## NAXE (NAD(P)H-hydrate epimerase), Felis catus

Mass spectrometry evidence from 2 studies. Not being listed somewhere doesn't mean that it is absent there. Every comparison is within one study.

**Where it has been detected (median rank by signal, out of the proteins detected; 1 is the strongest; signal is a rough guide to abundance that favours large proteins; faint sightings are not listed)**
oocytes  no. 660 of 3200 (1 study)
renal medulla  no. 1400 of 2400 (1 study)
renal cortex  no. 1700 of 2600 (1 study)